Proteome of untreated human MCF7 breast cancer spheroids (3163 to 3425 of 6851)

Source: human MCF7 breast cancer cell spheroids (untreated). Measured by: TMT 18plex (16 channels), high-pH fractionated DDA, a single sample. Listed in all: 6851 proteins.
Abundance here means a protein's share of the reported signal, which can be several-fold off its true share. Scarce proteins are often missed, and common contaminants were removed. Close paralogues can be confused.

rank	symbol	share (ppm)
3163	AATF	36
3164	TUSC3	35
3165	MEAF6	35
3166	RWDD1	35
3167	PPIH	35
3168	TMEM167B	35
3169	LEMD3	35
3170	REPS1	35
3171	PCID2	35
3172	HERC1	35
3173	KMT2A	35
3174	ACTR10	35
3175	NRP1	35
3176	MED1	35
3177	ARMCX2	35
3178	PREPL	35
3179	ZNF687	35
3180	ZMYM3	35
3181	GPX8	35
3182	ZFYVE21	35
3183	SCPEP1	35
3184	RAP2C	35
3185	RCL1	35
3186	GID8	35
3187	HSD17B7	35
3188	PGRMC2	35
3189	VPS8	35
3190	EIF4ENIF1	35
3191	THNSL1	35
3192	HPS6	35
3193	USP13	35
3194	ANAPC7	35
3195	CSNK2B	35
3196	ERCC6L	35
3197	STAT6	35
3198	MAOB	35
3199	ATM	35
3200	ENPP4	35
3201	PI4KB	35
3202	ARMC1	35
3203	EHBP1L1	35
3204	MSH3	35
3205	ZMYM4	35
3206	NDUFA5	35
3207	GDE1	35
3208	MCMBP	35
3209	DCAF8	35
3210	NDUFAF4	35
3211	BCL10	35
3212	KIF23	35
3213	ATG3	35
3214	CRYL1	35
3215	TCIRG1	35
3216	WWC3	35
3217	SPEN	35
3218	MGAT1	35
3219	EXOSC3	34
3220	MICOS13	34
3221	AGK	34
3222	APH1A	34
3223	MAPRE3	34
3224	PRSS23	34
3225	SHC1	34
3226	UPF3B	34
3227	CANT1	34
3228	RNF181	34
3229	SLC35B2	34
3230	EPM2AIP1	34
3231	ORC2	34
3232	RRP7A	34
3233	AK6	34
3234	NOL7	34
3235	SZRD1	34
3236	LZTFL1	34
3237	RPRD1A	34
3238	ATF1	34
3239	IGSF1	34
3240	LRRFIP2	34
3241	RNMT	34
3242	CIAO1	34
3243	SLC25A15	34
3244	ARHGAP12	34
3245	OPLAH	34
3246	ATRIP	34
3247	FADD	34
3248	ALG13	34
3249	PIK3CB	34
3250	APOO	34
3251	BRAT1	34
3252	TSC22D4	34
3253	YBX3	34
3254	CDK5RAP2	34
3255	MEN1	34
3256	SNX30	34
3257	PDRG1	34
3258	UTP6	34
3259	METTL16	34
3260	COX15	34
3261	LIMS1	34
3262	TCF25	34
3263	EIF6	34
3264	UBXN6	34
3265	FAM136A	34
3266	PPP2R3A	34
3267	BPHL	34
3268	BCKDHA	33
3269	NT5DC2	33
3270	BCL9L	33
3271	VAMP7	33
3272	ZFYVE19	33
3273	UQCC2	33
3274	RB1CC1	33
3275	SBNO1	33
3276	SMAP2	33
3277	HIKESHI	33
3278	PARD3	33
3279	MIPEP	33
3280	TTC19	33
3281	POLR1D	33
3282	STX17	33
3283	FOXRED1	33
3284	CHD1L	33
3285	GTF2E1	33
3286	KAT7	33
3287	DTX3L	33
3288	DMAP1	33
3289	CGGBP1	33
3290	PDHX	33
3291	HDAC6	33
3292	EXOSC2	33
3293	COMMD5	33
3294	CTSB	33
3295	GSTM2	33
3296	KIF2C	33
3297	POLR2C	33
3298	MAP4K5	33
3299	TAOK3	33
3300	ZNF629	33
3301	KIAA2013	33
3302	RRAS	33
3303	SMC6	33
3304	SIRT1	33
3305	HMG20A	33
3306	CDKN1B	33
3307	WAC	33
3308	SRC	33
3309	ASCC1	33
3310	RAB43	33
3311	RBM5	32
3312	LIMCH1	32
3313	MLF2	32
3314	STIM1	32
3315	DNAJA4	32
3316	TOM1L2	32
3317	HERC2	32
3318	VIRMA	32
3319	IFT27	32
3320	GALK2	32
3321	BCCIP	32
3322	DDX52	32
3323	EEF1AKMT4	32
3324	ZNF24	32
3325	MYO1E	32
3326	SLC12A4	32
3327	TM7SF2	32
3328	LLGL1	32
3329	N4BP3	32
3330	KNTC1	32
3331	CC2D1B	32
3332	EGFR	32
3333	ZNF830	32
3334	OCIAD2	32
3335	CHD1	32
3336	PLK1	32
3337	ABCA2	32
3338	POLR2G	32
3339	BRK1	32
3340	DIMT1	32
3341	FHOD1	32
3342	RGS10	32
3343	PTEN	32
3344	TFAP2A	32
3345	IMPACT	32
3346	ENDOG	32
3347	C11orf98	32
3348	UBL5	32
3349	PON2	32
3350	RTL8B	32
3351	NOTCH3	32
3352	PPP4C	32
3353	KIF5A	32
3354	COPS8	32
3355	TFE3	32
3356	RBPJ	31
3357	RPL22	31
3358	NOL9	31
3359	RSRC2	31
3360	CKAP2	31
3361	LEO1	31
3362	EHBP1	31
3363	CHCHD6	31
3364	ITGA5	31
3365	NIPSNAP2	31
3366	HNRNPLL	31
3367	KGD4	31
3368	NMRAL1	31
3369	MPHOSPH10	31
3370	NIT1	31
3371	NUSAP1	31
3372	UBQLN1	31
3373	MRPS34	31
3374	KNOP1	31
3375	CCDC134	31
3376	MRPL43	31
3377	EHMT2	31
3378	CTSL	31
3379	SPOUT1	31
3380	EMG1	31
3381	LDLR	31
3382	THG1L	31
3383	MAN1A1	31
3384	PFKFB4	31
3385	ARL6IP1	31
3386	ZC3HC1	31
3387	GABPA	31
3388	EMC8	31
3389	TTC9C	31
3390	MRPL16	31
3391	RPAP1	31
3392	NEMP1	31
3393	NDC1	31
3394	KIAA0319L	31
3395	MTCL2	31
3396	NCOR1	31
3397	NDUFS5	31
3398	RBBP9	31
3399	PNPLA6	31
3400	NSA2	30
3401	MRPL27	30
3402	PSTPIP2	30
3403	GMPR2	30
3404	STAMBP	30
3405	RASA1	30
3406	SQSTM1	30
3407	ATP6V1H	30
3408	PLXNA3	30
3409	PHYH	30
3410	PAK1IP1	30
3411	RANBP9	30
3412	GRN	30
3413	TRAPPC13	30
3414	RAB31	30
3415	RAI14	30
3416	CSNK1G1	30
3417	REXO4	30
3418	PTPMT1	30
3419	BSDC1	30
3420	PFKFB3	30
3421	SDSL	30
3422	MRPL46	30
3423	RAP2B	30
3424	UBXN7	30
3425	DRAP1	30